Title: Proteome of Limosilactobacillus reuteri DSM 20016 cells grown in MRS broth (rows 1–282 of 1128)

Limosilactobacillus reuteri is a lactic acid bacterium used as a probiotic. Here, cells of the type strain DSM 20016 were grown anaerobically in MRS broth, then lysed and analysed by label-free mass spectrometry (a single replicate). This whole-cell proteome was analysed alongside vesicles released by the same culture.

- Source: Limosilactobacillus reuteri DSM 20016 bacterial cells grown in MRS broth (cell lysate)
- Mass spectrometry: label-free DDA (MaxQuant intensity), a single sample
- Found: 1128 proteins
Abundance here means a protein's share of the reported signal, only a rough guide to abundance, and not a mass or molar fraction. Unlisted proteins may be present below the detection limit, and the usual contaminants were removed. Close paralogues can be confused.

1. Lreu_1686 Phosphoketolase [A5VM51] | 7.7%
2. tuf Elongation factor Tu [A5VJ92] | 6.5%
3. Lreu_1766 6-phosphogluconate dehydrogenase, decarboxylating [A5VMD1] | 3.8%
4. Lreu_0751 Pyruvate kinase [A5VJJ1] | 2.7%
5. Lreu_0321 Aldehyde-alcohol dehydrogenase [A5VIB7] | 2.5%
6. fusA Elongation factor G [A5VLK8] | 2.3%
7. Lreu_1496 Alcohol dehydrogenase [A5VLL8] | 1.6%
8. Lreu_0045 ATPase AAA-2 domain protein [A5VHJ7] | 1.5%
9. Lreu_0763 SSU ribosomal protein S1P [A5VJK3] | 1.4%
10. zwf Glucose-6-phosphate 1-dehydrogenase [A5VMD0] | 1.3%
11. arcB Ornithine carbamoyltransferase [A5VIM0] | 1.3%
12. ldh L-lactate dehydrogenase [A5VJF6] | 1.3%
13. rpoC DNA-directed RNA polymerase subunit beta' [A5VLL3] | 1.2%
14. Lreu_0293 Cystathionine beta-lyase [A5VI89] | 1.1%
15. Lreu_0380 Phosphoglucomutase [A5VIH5] | 1.1%
16. Lreu_1658 Inosine/uridine-preferring nucleoside hydrolase [A5VM23] | 1.1%
17. groEL Chaperonin GroEL [A5VIE9] | 1%
18. Lreu_1692 (R)-2-hydroxyisocaproate dehydrogenase [A5VM57] | 0.84%
19. atpA ATP synthase subunit alpha [A5VIQ9] | 0.83%
20. argS Arginine--tRNA ligase [A5VL03] | 0.82%
21. Lreu_1364 NLP/P60 protein [A5VL89] | 0.81%
22. rpoB DNA-directed RNA polymerase subunit beta [A5VLL4] | 0.8%
23. Lreu_1367 Mannosyl-glycoprotein endo-beta-N-acetylglucosamidase [A5VL92] | 0.77%
24. rplB Large ribosomal subunit protein uL2 [A5VLK2] | 0.75%
25. Lreu_0339 UDP-glucose 4-epimerase [A5VID5] | 0.74%
26. atpD ATP synthase subunit beta [A5VIR1] | 0.73%
27. Lreu_1346 dextransucrase [A5VL73] | 0.7%
28. galK Galactokinase [A5VME2] | 0.67%
29. purA Adenylosuccinate synthetase [A5VHM0] | 0.65%
30. purH Bifunctional purine biosynthesis protein PurH [A5VHU2] | 0.65%
31. valS Valine--tRNA ligase [A5VIU8] | 0.63%
32. thrS Threonine--tRNA ligase [A5VMM7] | 0.6%
33. gpmA 2,3-bisphosphoglycerate-dependent phosphoglycerate mutase [A5VHU4] | 0.6%
34. Lreu_0030 Iron-containing alcohol dehydrogenase [A5VHI2] | 0.59%
35. Lreu_1747 Glycerol dehydratase [A5VMB2] | 0.54%
36. arcA Arginine deiminase [A5VIN9] | 0.54%
37. Lreu_0398 Phosphate acetyltransferase [A5VIJ3] | 0.52%
38. ileS Isoleucine--tRNA ligase [A5VJ41] | 0.52%
39. rpsE Small ribosomal subunit protein uS5 [A5VLI8] | 0.52%
40. gltX Glutamate--tRNA ligase [A5VKT4] | 0.51%
41. bipA Large ribosomal subunit assembly factor BipA [A5VJ78] | 0.51%
42. rplM Large ribosomal subunit protein uL13 [A5VLH3] | 0.47%
43. alaS Alanine--tRNA ligase [A5VIX7] | 0.46%
44. Lreu_1313 Phosphoenolpyruvate carboxykinase [A5VL46] | 0.45%
45. Lreu_1365 N-acetylmuramoyl-L-alanine amidase, family 2 [A5VL90] | 0.44%
46. glyS Glycine--tRNA ligase beta subunit [A5VJI1] | 0.43%
47. tig Trigger factor [A5VJ93] | 0.41%
48. Lreu_1840 Glycerol dehydrogenase [A5VMK5] | 0.41%
49. leuS Leucine--tRNA ligase [A5VL28] | 0.41%
50. Lreu_1883 Aminopeptidase [A5VMP6] | 0.39%
51. Lreu_0578 6-phosphogluconolactonase [A5VJ21] | 0.38%
52. Lreu_0486 Universal stress protein [A5VIT0] | 0.36%
53. guaA GMP synthase [glutamine-hydrolyzing] [A5VLY3] | 0.36%
54. rplC Large ribosomal subunit protein uL3 [A5VLK5] | 0.35%
55. galT Galactose-1-phosphate uridylyltransferase [A5VME1] | 0.34%
56. fhs Formate--tetrahydrofolate ligase [A5VHS9] | 0.34%
57. Lreu_0785 Probable manganese-dependent inorganic pyrophosphatase [A5VJM5] | 0.33%
58. rpsD Small ribosomal subunit protein uS4 [A5VIU4] | 0.33%
59. Lreu_0288 beta-galactosidase [A5VI84] | 0.33%
60. rplA Large ribosomal subunit protein uL1 [A5VIA5] | 0.33%
61. Lreu_1327 ATPase AAA-2 domain protein [A5VL60] | 0.32%
62. glmS Glutamine--fructose-6-phosphate aminotransferase [isomerizing] [A5VIK5] | 0.32%
63. Lreu_1631 D-isomer specific 2-hydroxyacid dehydrogenase, NAD-binding protein [A5VLZ7] | 0.32%
64. ackA Acetate kinase [A5VJ04] | 0.32%
65. asnS Asparagine--tRNA ligase [A5VMP9] | 0.32%
66. Lreu_0509 FAD-dependent pyridine nucleotide-disulfide oxidoreductase [A5VIV3] | 0.31%
67. Lreu_0067 FAD-dependent pyridine nucleotide-disulfide oxidoreductase [A5VHL8] | 0.31%
68. Lreu_0482 L-arabinose isomerase [A5VIS6] | 0.3%
69. Lreu_0296 Amino acid ABC transporter substrate-binding protein, PAAT family [A5VI92] | 0.3%
70. rpsC Small ribosomal subunit protein uS3 [A5VLJ9] | 0.29%
71. proS Proline--tRNA ligase [A5VJD4] | 0.29%
72. dnaK Chaperone protein DnaK [A5VJE7] | 0.28%
73. Lreu_0744 Aminotransferase [A5VJI4] | 0.28%
74. Lreu_1768 PTS system IIA component, Glc family [A5VMD3] | 0.28%
75. pgi Glucose-6-phosphate isomerase [A5VIL5] | 0.28%
76. rplS Large ribosomal subunit protein bL19 [A5VKN2] | 0.27%
77. Lreu_1029 LPXTG-motif cell wall anchor domain [A5VKB5] | 0.27%
78. Lreu_1544 Dipeptidase, putative [A5VLR5] | 0.27%
79. Lreu_0054 Maltose phosphorylase [A5VHK6] | 0.26%
80. Lreu_0136 Adenylosuccinate lyase [A5VHT4] | 0.26%
81. rpsB Small ribosomal subunit protein uS2 [A5VJC5] | 0.26%
82. Lreu_0102 Inosine/uridine-preferring nucleoside hydrolase [A5VHQ0] | 0.25%
83. Lreu_0426 Carbamate kinase [A5VIM1] | 0.25%
84. glmM Phosphoglucosamine mutase [A5VIK4] | 0.25%
85. metG Methionine--tRNA ligase [A5VI06] | 0.25%
86. lysS Lysine--tRNA ligase [A5VI67] | 0.25%
87. rplE Large ribosomal subunit protein uL5 [A5VLJ3] | 0.25%
88. tsf Elongation factor Ts [A5VJC6] | 0.24%
89. purC Phosphoribosylaminoimidazole-succinocarboxamide synthase [A5VHT5] | 0.24%
90. rplF Large ribosomal subunit protein uL6 [A5VLJ0] | 0.24%
91. Lreu_0323 Ribonucleoside-diphosphate reductase [A5VIB9] | 0.24%
92. Lreu_1853 Peptidoglycan hydrolase [A5VML7] | 0.24%
93. Lreu_0184 Substrate-binding region of ABC-type glycine betaine transport system [A5VHY0] | 0.24%
94. gatA Glutamyl-tRNA(Gln) amidotransferase subunit A [A5VLG3] | 0.23%
95. aspS Aspartate--tRNA ligase [A5VJG4] | 0.22%
96. rpsL Small ribosomal subunit protein uS12 [A5VLL0] | 0.22%
97. Lreu_1746 Dehydratase, medium subunit [A5VMB1] | 0.22%
98. Lreu_1206 Glucokinase [A5VKT9] | 0.22%
99. Lreu_1202 Glutamine synthetase [A5VKT5] | 0.22%
100. infB Translation initiation factor IF-2 [A5VJE0] | 0.22%
101. Lreu_0634 Dihydrolipoyl dehydrogenase [A5VJ75] | 0.21%
102. gatB Aspartyl/glutamyl-tRNA(Asn/Gln) amidotransferase subunit B [A5VLG2] | 0.21%
103. Lreu_0101 Na+ dependent nucleoside transporter domain protein [A5VHP9] | 0.21%
104. rplD Large ribosomal subunit protein uL4 [A5VLK4] | 0.21%
105. deoD Purine nucleoside phosphorylase DeoD-type [A5VHR2] | 0.2%
106. Lreu_0765 DNA-binding protein HU [A5VJK5] | 0.2%
107. Lreu_0780 Aldose 1-epimerase [A5VJM0] | 0.19%
108. rplV Large ribosomal subunit protein uL22 [A5VLK0] | 0.19%
109. Lreu_0920 Penicillin-binding protein, 1A family [A5VK08] | 0.18%
110. rexB ATP-dependent helicase/deoxyribonuclease subunit B [A5VHK1] | 0.18%
111. Lreu_0632 Transketolase domain protein [A5VJ73] | 0.18%
112. Lreu_0633 Dihydrolipoamide acetyltransferase component of pyruvate dehydrogenase complex [A5VJ74] | 0.18%
113. Lreu_1860 Alcohol dehydrogenase GroES domain protein [A5VMM4] | 0.18%
114. Lreu_1735 LSU ribosomal protein L29P [A5VMA0] | 0.18%
115. secA Protein translocase subunit SecA [A5VIG0] | 0.17%
116. Lreu_1559 67 kDa myosin-cross-reactive antigen family protein [A5VLS8] | 0.17%
117. Lreu_1797 Endothelin-converting protein 1 [A5VMG2] | 0.17%
118. pheT Phenylalanine--tRNA ligase beta subunit [A5VKV0] | 0.16%
119. Lreu_0091 NADPH-dependent FMN reductase [A5VHP2] | 0.16%
120. Lreu_0981 Enoyl-[acyl-carrier-protein] reductase [A5VK68] | 0.16%
121. Lreu_1025 Phosphoglycerate mutase [A5VKB1] | 0.16%
122. Lreu_0295 Amino acid ABC transporter ATP-binding protein, PAAT family [A5VI91] | 0.16%
123. Lreu_1291 Peptidase V, Metallo peptidase, MEROPS family M20A [A5VL24] | 0.15%
124. Lreu_1677 lipoate--protein ligase [A5VM42] | 0.15%
125. ftsZ Cell division protein FtsZ [A5VJ36] | 0.15%
126. Lreu_0987 3-oxoacyl-[acyl-carrier-protein] synthase 2 [A5VK74] | 0.15%
127. Lreu_0856 Uncharacterized protein [A5VJU5] | 0.15%
128. rbsK Ribokinase [A5VL18] | 0.15%
129. Lreu_1689 Dipeptidase [A5VM54] | 0.15%
130. pyrG CTP synthase [A5VI26] | 0.14%
131. rpsK Small ribosomal subunit protein uS11 [A5VLI0] | 0.14%
132. Lreu_1792 Cysteine synthase [A5VMF7] | 0.14%
133. fabZ 3-hydroxyacyl-[acyl-carrier-protein] dehydratase FabZ [A5VK72] | 0.14%
134. glmU Bifunctional protein GlmU [A5VI16] | 0.14%
135. rpsM Small ribosomal subunit protein uS13 [A5VLI1] | 0.14%
136. Lreu_0892 Iron-regulated ABC transporter permease protein SufD [A5VJY1] | 0.14%
137. Lreu_1734 Iron-containing alcohol dehydrogenase [A5VM99] | 0.14%
138. Lreu_1391 Oxidoreductase domain protein [A5VLB6] | 0.13%
139. Lreu_1881 Aminopeptidase [A5VMP4] | 0.13%
140. rplR Large ribosomal subunit protein uL18 [A5VLI9] | 0.13%
141. purL Phosphoribosylformylglycinamidine synthase subunit PurL [A5VHT8] | 0.13%
142. Lreu_0730 choloylglycine hydrolase [A5VJH0] | 0.13%
143. ftsH ATP-dependent zinc metalloprotease FtsH [A5VI64] | 0.13%
144. deoB Phosphopentomutase [A5VHR0] | 0.13%
145. rpsG Small ribosomal subunit protein uS7 [A5VLK9] | 0.13%
146. Lreu_1538 Maltose epimerase [A5VLQ9] | 0.13%
147. Lreu_1494 ATPase AAA-2 domain protein [A5VLL6] | 0.13%
148. rpsH Small ribosomal subunit protein uS8 [A5VLJ1] | 0.13%
149. serS Serine--tRNA ligase [A5VHP5] | 0.13%
150. Lreu_1290 Universal stress protein [A5VL23] | 0.12%
151. Lreu_0002 Beta sliding clamp [A5VHF4] | 0.12%
152. rplU Large ribosomal subunit protein bL21 [A5VKS5] | 0.12%
153. Lreu_0631 Pyruvate dehydrogenase E1 component subunit alpha [A5VJ72] | 0.12%
154. Lreu_1510 UspA domain protein [A5VLN1] | 0.12%
155. ftsY Signal recognition particle receptor FtsY [A5VKP0] | 0.12%
156. rplW Large ribosomal subunit protein uL23 [A5VLK3] | 0.11%
157. rnr Ribonuclease R [A5VII9] | 0.11%
158. Lreu_0372 UTP--glucose-1-phosphate uridylyltransferase [A5VIG7] | 0.11%
159. prs Putative ribose-phosphate pyrophosphokinase [A5VJ52] | 0.11%
160. rpsS Small ribosomal subunit protein uS19 [A5VLK1] | 0.11%
161. purD Phosphoribosylamine--glycine ligase [A5VHU3] | 0.11%
162. atpG ATP synthase gamma chain [A5VIR0] | 0.11%
163. murD UDP-N-acetylmuramoylalanine--D-glutamate ligase [A5VJ32] | 0.11%
164. Lreu_0895 Iron-regulated ABC transporter membrane component SufB [A5VJY4] | 0.11%
165. Lreu_1325 Phosphocarrier protein HPr [A5VL58] | 0.11%
166. purK N5-carboxyaminoimidazole ribonucleotide synthase [A5VHT3] | 0.11%
167. gyrB DNA gyrase subunit B [A5VHF7] | 0.11%
168. metK S-adenosylmethionine synthase [A5VL29] | 0.1%
169. dltA D-alanine--D-alanyl carrier protein ligase [A5VI48] | 0.1%
170. Lreu_0289 beta-galactosidase [A5VI85] | 0.1%
171. Lreu_0962 Uncharacterized protein [A5VK50] | 0.098%
172. Lreu_1530 Flavocytochrome c [A5VLQ1] | 0.097%
173. nusA Transcription termination/antitermination protein NusA [A5VJD7] | 0.096%
174. rplN Large ribosomal subunit protein uL14 [A5VLJ5] | 0.095%
175. rpoA DNA-directed RNA polymerase subunit alpha [A5VLH9] | 0.094%
176. Lreu_0116 Inosine-5-monophosphate dehydrogenase [A5VHR4] | 0.094%
177. Lreu_0478 Helix-turn-helix domain protein [A5VIS2] | 0.094%
178. tyrS Tyrosine--tRNA ligase [A5VHU6] | 0.093%
179. Lreu_0182 3-beta hydroxysteroid dehydrogenase/isomerase [A5VHX8] | 0.092%
180. rplQ Large ribosomal subunit protein bL17 [A5VLH8] | 0.09%
181. Lreu_1744 Diol/glycerol dehydratase reactivating factor, large subunit [A5VMA9] | 0.089%
182. rplO Large ribosomal subunit protein uL15 [A5VLI6] | 0.089%
183. Lreu_0322 Ribonucleoside-diphosphate reductase subunit beta [A5VIB8] | 0.089%
184. rpmG Large ribosomal subunit protein bL33 [A5VKU3] | 0.089%
185. Lreu_1546 Dyp-type peroxidase family [A5VLR7] | 0.088%
186. cysS Cysteine--tRNA ligase [A5VI99] | 0.087%
187. Lreu_1317 Ribonucleoside-triphosphate reductase class III catalytic subunit / ribonucleoside-triphosphate reductase [A5VL50] | 0.086%
188. hslO 33 kDa chaperonin [A5VI65] | 0.086%
189. Lreu_0566 Monooxygenase [A5VJ10] | 0.086%
190. gyrA DNA gyrase subunit A [A5VHF8] | 0.085%
191. rpmD Large ribosomal subunit protein uL30 [A5VLI7] | 0.085%
192. polA DNA polymerase I [A5VKY0] | 0.085%
193. murC UDP-N-acetylmuramate--L-alanine ligase [A5VKY3] | 0.083%
194. Lreu_1938 asparagine synthase (glutamine-hydrolyzing) [A5VMU6] | 0.083%
195. hemL Glutamate-1-semialdehyde 2,1-aminomutase [A5VM65] | 0.083%
196. Lreu_0176 Pyridine nucleotide-disulfide oxidoreductase dimerization region [A5VHX2] | 0.082%
197. Lreu_1163 Dak phosphatase [A5VKP6] | 0.081%
198. Lreu_0186 ABC-type quaternary amine transporter [A5VHY2] | 0.08%
199. pduL Phosphate propanoyltransferase [A5VMA5] | 0.08%
200. Lreu_0267 Hypoxanthine phosphoribosyltransferase [A5VI63] | 0.079%
201. mreB Cell shape-determining protein MreB [A5VIV6] | 0.079%
202. Lreu_0838 Phage capsid protein [A5VJS7] | 0.078%
203. glyA Serine hydroxymethyltransferase [A5VIP9] | 0.078%
204. Lreu_0984 biotin carboxylase [A5VK71] | 0.077%
205. cshA DEAD-box ATP-dependent RNA helicase CshA [A5VI40] | 0.076%
206. Lreu_0603 Aminotransferase, class V [A5VJ46] | 0.076%
207. Lreu_0286 RNA binding S1 domain protein [A5VI82] | 0.076%
208. Lreu_0284 Nicotinate phosphoribosyltransferase [A5VI80] | 0.075%
209. Lreu_0064 2,5-didehydrogluconate reductase [A5VHL5] | 0.074%
210. Lreu_0129 Cyclopropane-fatty-acyl-phospholipid synthase [A5VHS7] | 0.074%
211. hpf Ribosome hibernation promoting factor [A5VIF9] | 0.072%
212. Lreu_0376 Thioredoxin reductase [A5VIH1] | 0.072%
213. argG Argininosuccinate synthase [A5VJH1] | 0.071%
214. guaC GMP reductase [A5VHL9] | 0.07%
215. Lreu_1445 ATP-dependent DNA helicase [A5VLG7] | 0.069%
216. efp Elongation factor P [A5VLU9] | 0.069%
217. rplP Large ribosomal subunit protein uL16 [A5VLJ8] | 0.068%
218. Lreu_1553 cysteine synthase [A5VLS2] | 0.068%
219. Lreu_1114 Phage major capsid protein, HK97 family [A5VKJ7] | 0.068%
220. Lreu_0988 3-oxoacyl-[acyl-carrier-protein] reductase [A5VK75] | 0.067%
221. rpsJ Small ribosomal subunit protein uS10 [A5VLK6] | 0.067%
222. Lreu_0787 Core domain-containing protein [A5VJM7] | 0.066%
223. Lreu_0989 Malonyl CoA-acyl carrier protein transacylase [A5VK76] | 0.066%
224. deoC Deoxyribose-phosphate aldolase [A5VHQ9] | 0.065%
225. rpmA Large ribosomal subunit protein bL27 [A5VKS3] | 0.065%
226. rplT Large ribosomal subunit protein bL20 [A5VKX2] | 0.065%
227. rpe Ribulose-phosphate 3-epimerase [A5VKQ0] | 0.063%
228. ftsA Cell division protein FtsA [A5VJ35] | 0.063%
229. Lreu_1017 Alpha-glucosidase [A5VKA3] | 0.063%
230. plsX Phosphate acyltransferase [A5VKP4] | 0.062%
231. Lreu_0772 DegV family protein [A5VJL2] | 0.062%
232. Lreu_1228 Two component transcriptional regulator, winged helix family [A5VKW1] | 0.062%
233. trpS Tryptophan--tRNA ligase [A5VI00] | 0.06%
234. ligA DNA ligase [A5VLG6] | 0.06%
235. Lreu_0297 Aminopeptidase [A5VI93] | 0.06%
236. Lreu_1936 ATP-grasp protein-like protein [A5VMU4] | 0.059%
237. rplI Large ribosomal subunit protein bL9 [A5VHG3] | 0.059%
238. Lreu_1200 Aminotransferase [A5VKT3] | 0.058%
239. mnmA tRNA-specific 2-thiouridylase MnmA [A5VJ48] | 0.058%
240. Lreu_1449 diacetyl reductase [(S)-acetoin forming] [A5VLH1] | 0.058%
241. rpsR Small ribosomal subunit protein bS18 [A5VHG1] | 0.058%
242. Lreu_1071 FAD-dependent pyridine nucleotide-disulfide oxidoreductase [A5VKF4] | 0.057%
243. Lreu_0938 GCN5-related N-acetyltransferase [A5VK26] | 0.057%
244. clpX ATP-dependent Clp protease ATP-binding subunit ClpX [A5VJ94] | 0.057%
245. ddl D-alanine--D-alanine ligase [A5VIS1] | 0.056%
246. atpF ATP synthase subunit b [A5VIQ7] | 0.056%
247. rpsI Small ribosomal subunit protein uS9 [A5VLH2] | 0.055%
248. hisS Histidine--tRNA ligase [A5VML2] | 0.055%
249. Lreu_1933 Aldo/keto reductase [A5VMU1] | 0.055%
250. Lreu_1374 UDP-galactopyranose mutase [A5VL99] | 0.054%
251. glyQ Glycine--tRNA ligase alpha subunit [A5VJI0] | 0.054%
252. rnj Ribonuclease J [A5VJ90] | 0.054%
253. hflX GTPase HflX [A5VLZ4] | 0.053%
254. Lreu_1678 Universal stress protein [A5VM43] | 0.053%
255. Lreu_0768 ABC transporter related [A5VJK8] | 0.052%
256. lepA Elongation factor 4 [A5VJE9] | 0.052%
257. prfA Peptide chain release factor 1 [A5VIP6] | 0.051%
258. Lreu_1701 Delta-aminolevulinic acid dehydratase [A5VM66] | 0.051%
259. cshB DEAD-box ATP-dependent RNA helicase CshB [A5VIX6] | 0.051%
260. map Methionine aminopeptidase [A5VLB0] | 0.051%
261. prfC Peptide chain release factor 3 [A5VL77] | 0.051%
262. Lreu_1352 Cell envelope-related transcriptional attenuator [A5VL78] | 0.05%
263. Lreu_0520 Cytoskeleton protein RodZ-like C-terminal domain-containing protein [A5VIW4] | 0.05%
264. era GTPase Era [A5VJH8] | 0.049%
265. rpsO Small ribosomal subunit protein uS15 [A5VJ89] | 0.049%
266. Lreu_0958 1-deoxy-D-xylulose-5-phosphate synthase [A5VK46] | 0.048%
267. ffh Signal recognition particle protein [A5VKN8] | 0.047%
268. rpiA Ribose-5-phosphate isomerase A [A5VI94] | 0.047%
269. Lreu_1736 ATP:cob(I)alamin adenosyltransferase [A5VMA1] | 0.047%
270. Lreu_0219 Purine operon repressor, PurR [A5VI15] | 0.047%
271. Lreu_0480 Carbohydrate kinase, FGGY [A5VIS4] | 0.046%
272. Lreu_0502 Aminotransferase, class V [A5VIU6] | 0.045%
273. Lreu_1647 Xaa-Pro dipeptidyl-peptidase [A5VM13] | 0.044%
274. Lreu_1196 Exonuclease SbcC [A5VKS9] | 0.044%
275. rpsP Small ribosomal subunit protein bS16 [A5VKN7] | 0.044%
276. recA Protein RecA [A5VIW7] | 0.044%
277. fumC Fumarate hydratase class II [A5VLQ2] | 0.044%
278. Lreu_1775 Transcriptional regulator, LacI family [A5VME0] | 0.044%
279. rex Redox-sensing transcriptional repressor Rex [A5VIE7] | 0.043%
280. Lreu_0877 Purine nucleosidase [A5VJW6] | 0.043%
281. obg GTPase Obg [A5VJ99] | 0.042%
282. Lreu_1769 Universal stress protein [A5VMD4] | 0.042%

Phosphoketolase is the most abundant protein, together with 6-phosphogluconate dehydrogenase, glucose-6-phosphate dehydrogenase and several alcohol dehydrogenases. These enzymes make up the phosphoketolase pathway that L. reuteri, an obligate heterofermenter, uses to break down sugars. The arginine deiminase pathway enzymes (arginine deiminase and ornithine carbamoyltransferase) and glycerol dehydratase, which makes the antimicrobial reuterin, are also prominent.